MSMEG_5696 'Cold-shock' DNA-binding domain protein in Mycolicibacterium smegmatis

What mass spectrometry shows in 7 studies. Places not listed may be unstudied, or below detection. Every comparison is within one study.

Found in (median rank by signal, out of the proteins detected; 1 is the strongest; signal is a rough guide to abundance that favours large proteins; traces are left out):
• cultured cells — no. 490 of 2800 (7 studies, 88 to 1100)

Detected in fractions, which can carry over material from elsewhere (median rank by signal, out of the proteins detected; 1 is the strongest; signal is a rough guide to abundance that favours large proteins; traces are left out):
• cultured cells, ribosomes — no. 85 of 3100 (1 study)

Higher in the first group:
• ribosomes purified by sucrose cushion from Mycolicibacterium smegmatis mc2155 cultured in Sauton's medium without zinc supplementation | ΔaltRP deletion vs ΔaltRP complemented with the altRP operon, zinc-limited | 3.8× (n=5)